9,10,13-Trihydroxy-11-octadecenoic acid

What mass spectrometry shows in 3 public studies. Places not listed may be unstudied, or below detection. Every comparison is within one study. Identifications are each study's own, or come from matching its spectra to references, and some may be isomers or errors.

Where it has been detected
mother bulb (Corydalis yanhusuo): 1 study
son bulb (Corydalis yanhusuo): 1 study
fruit (Eriobotrya japonica): 1 study
fruit (Prunus armeniaca): 1 study

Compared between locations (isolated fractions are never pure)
son bulb vs mother bulb, expansion period [Corydalis yanhusuo]: 2.3-fold higher (n=3)